Escherichia coli ubiX Flavin prenyltransferase UbiX [P0AG03]

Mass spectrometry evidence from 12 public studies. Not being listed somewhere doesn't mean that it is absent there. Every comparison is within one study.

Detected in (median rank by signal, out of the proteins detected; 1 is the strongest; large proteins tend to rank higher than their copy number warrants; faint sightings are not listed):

- cultured cells  #1200 of 2000 (8 studies, middle half 950 to 1600)
- biofilm  #1800 of 2500 (1 study)

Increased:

- periplasmic hGH production (OmpA signal peptide) vs empty vector — Escherichia coli W3110 Δrha cells carrying a rhamnose-inducible expression vector, grown in LB — quantified only in OmpA-hGH (n=3)
- nitroxoline-resistant mutant M7 vs wild type — Escherichia coli ATCC 25922 grown to early stationary phase in Mueller-Hinton broth — 3.5x (n=4)
- Resc4 expression vs natural metC expression — soluble fraction of E. coli delta metC cells grown in minimal medium to stationary phase — 1.5x (n=3)